Vibrio cholerae citrate synthase (gltA) deletion versus wild type, stationary phase, central metabolites

Citrate synthase (GltA) catalyses the first step of the citric acid cycle, joining acetyl-CoA and oxaloacetate into citrate. Vibrio cholerae lacking gltA and wild-type cells, both carrying an empty plasmid, were grown overnight in LB into stationary phase and analysed by targeted LC-MS for glycolytic and citric acid cycle intermediates.

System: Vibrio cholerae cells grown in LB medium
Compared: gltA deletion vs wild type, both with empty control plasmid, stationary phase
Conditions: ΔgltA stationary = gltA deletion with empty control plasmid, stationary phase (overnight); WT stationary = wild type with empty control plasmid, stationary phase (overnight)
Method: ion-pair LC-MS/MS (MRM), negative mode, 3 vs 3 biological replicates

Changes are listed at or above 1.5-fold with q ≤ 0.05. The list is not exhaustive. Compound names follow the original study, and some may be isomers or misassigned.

Of 18 compounds tested, 1 was higher and none lower in “ΔgltA stationary” than in “WT stationary”.

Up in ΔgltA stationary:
Acetyl-CoA: 45-fold, q=0.0001.

Acetyl-CoA accumulates strongly without citrate synthase, consistent with its substrate no longer being consumed. In wild-type stationary cells acetyl-CoA is close to the lower end of detection, which inflates the fold change.